# Gallus gallus SNRPC U1 small nuclear ribonucleoprotein C [E1C6F0]

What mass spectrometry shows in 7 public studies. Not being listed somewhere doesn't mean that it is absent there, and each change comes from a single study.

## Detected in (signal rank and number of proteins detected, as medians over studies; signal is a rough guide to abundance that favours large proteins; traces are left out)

chondrogenic micromass culture	#1200 of 5900 (1 study)
brain	#2000 of 6300 (1 study)
liver	#1900 of 5300 (1 study)
DT40 cells	#1900 of 5100 (2 studies, 1700 to 2100)
bursa of Fabricius (Gallus gallus with Reticuloendotheliosis virus)	#2000 of 5600 (1 study)
embryonic fibroblasts	#1300 of 2300 (1 study)

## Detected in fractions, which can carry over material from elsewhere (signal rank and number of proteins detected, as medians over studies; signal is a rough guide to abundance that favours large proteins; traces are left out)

DT40 cells, chromatin	#1600 of 5700 (1 study)

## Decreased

chondrogenic micromass cultures from chicken embryonic limb bud chondroprogenitor cells; day 15 vs day 1 of chondrogenic culture: 6.2x (n=3)
chondrogenic micromass cultures from chicken embryonic limb bud chondroprogenitor cells; day 6 vs day 1 of chondrogenic culture: 5.5x (n=3)